Perfusate amino acids after two hours versus baseline in normothermically perfused human circulatory-death donor kidneys

Human kidneys from circulatory-death donors, declined for transplantation, were perfused ex vivo at body temperature with a red-blood-cell-based perfusate. Perfusate taken after two hours is compared here with the fluid sampled before the kidney was mounted. Changes reflect net release or uptake of metabolites during perfusion.

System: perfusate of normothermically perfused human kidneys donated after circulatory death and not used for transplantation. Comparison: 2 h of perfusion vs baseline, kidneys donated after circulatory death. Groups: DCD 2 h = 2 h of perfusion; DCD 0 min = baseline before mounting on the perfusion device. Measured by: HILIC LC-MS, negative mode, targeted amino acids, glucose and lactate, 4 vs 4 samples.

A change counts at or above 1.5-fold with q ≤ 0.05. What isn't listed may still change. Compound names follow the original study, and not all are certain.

Of 18 compounds compared, 15 were higher and 1 lower in “DCD 2 h” than in “DCD 0 min”.

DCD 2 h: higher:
Methionine	250x, q=4e-05
Serine	27x, q=0.0004
Asparagine	26x, q=0.0004
Alanine	22x, q=0.0001
Tyrosine	21x, q=0.0002
Threonine	19x, q=0.0001
Tryptophan	14x, q=0.0001
Proline	7x, q=0.0005
Arginine	6.7x, q=0.001
Phenylalanine	6.3x, q=0.0004
Valine	6.2x, q=0.0001
Leucine or Isoleucine	6.2x, q=0.001
Glycine	3.3x, q=0.0007
Glutamic acid	2.7x, q=0.0004
Ornithine	2.6x, q=0.005

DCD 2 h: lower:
Glutamine	4.1x, q=0.05

Amino acids such as methionine, serine, asparagine, alanine, tyrosine and threonine accumulate strongly, with methionine's very large fold change reflecting its near-absence at the start. Glutamine falls, as expected for a kidney that takes up glutamine. The contribution of red cells in the circuit is not separated from that of the kidney.